Title: Gallus gallus SMC3 (Structural maintenance of chromosomes protein) [Q8AWB8]

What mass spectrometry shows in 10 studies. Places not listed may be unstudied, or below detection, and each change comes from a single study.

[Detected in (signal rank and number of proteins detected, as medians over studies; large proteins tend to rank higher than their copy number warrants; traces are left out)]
- bursa of Fabricius (Gallus gallus with Reticuloendotheliosis virus); #36 of 5600 (1 study)
- DT40 cells; #380 of 5100 (2 studies, 280 to 470)
- embryonic fibroblasts; #600 of 2300 (1 study)
- chondrogenic micromass culture; #1000 of 5900 (1 study)
- midbrain; #1100 of 5800 (1 study)
- liver; #1300 of 5300 (1 study)
- brain; #2100 of 6300 (1 study)

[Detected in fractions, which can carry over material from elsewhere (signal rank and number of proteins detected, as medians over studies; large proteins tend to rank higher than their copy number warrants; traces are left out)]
- cultured cells, chromosome scaffold; #23 of 300 (1 study)
- DT40 cells, chromatin; #250 of 4200 (1 study)

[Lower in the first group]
- chondrogenic micromass cultures from chicken embryonic limb bud chondroprogenitor cells | day 15 vs day 1 of chondrogenic culture | 1.7× (n=3)

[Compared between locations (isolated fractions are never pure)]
- Gallus gallus embryo cells | migrasomes (collagen) vs cell body | 1.9× lower (n=3)
- Gallus gallus embryo cells | migrasomes (trypsin) vs cell body | 1.8× lower (n=2)